# tmcAL, tRNA(Met) cytidine acetate ligase, Streptococcus pneumoniae

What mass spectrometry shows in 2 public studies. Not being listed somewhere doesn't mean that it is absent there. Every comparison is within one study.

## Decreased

• in vivo-mimicking metal medium (IVM-CDM) vs standard CDM, in Streptococcus pneumoniae strain BHN418 cultured to exponential phase: 2.2x (n=3)
• RPMI with glucose vs serum, in cultures of Streptococcus pneumoniae strain 4559: 2.9x (n=6)
• RPMI with galactose vs serum, in cultures of Streptococcus pneumoniae strain 4559: 4.5x (n=6)